Urinary proteins after uropathogenic E. coli bladder instillation in male mice

Male C57BL/6J mice received uropathogenic E. coli 1677 or saline into the bladder through a urethral catheter, which in this model leads to prostatic inflammation. Both groups were given the antibiotic nitrofurantoin from the day before instillation onward, and urine was collected in metabolic cages seven days later. Proteins retained on a 3 kDa filter were compared between infected and control mice.

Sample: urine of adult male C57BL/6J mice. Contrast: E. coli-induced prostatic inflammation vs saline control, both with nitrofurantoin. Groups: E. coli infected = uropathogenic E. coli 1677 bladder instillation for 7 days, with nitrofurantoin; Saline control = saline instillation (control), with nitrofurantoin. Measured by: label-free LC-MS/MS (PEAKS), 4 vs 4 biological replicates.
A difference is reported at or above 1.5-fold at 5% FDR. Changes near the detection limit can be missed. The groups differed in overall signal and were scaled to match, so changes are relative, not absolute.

Of 581 proteins compared, 3 were higher and none lower in “E. coli infected” than in “Saline control”.

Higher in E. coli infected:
Neutrophil gelatinase-associated lipocalin (Lcn2): 22-fold, q=0.01; Haptoglobin (Hp): 12-fold, q=0.002; Fibrinogen alpha chain (Fga): 7.5-fold, q=0.04.

Lipocalin-2, an iron-siderophore binding antibacterial protein released by neutrophils and infected epithelium, rises most, followed by haptoglobin and fibrinogen alpha chain. Haptoglobin and fibrinogen are plasma proteins, so their rise likely reflects plasma leakage or blood in inflamed urinary tract tissue. Infection introduced through the bladder also inflames the bladder itself, so not all of the urinary signal need come from the prostate.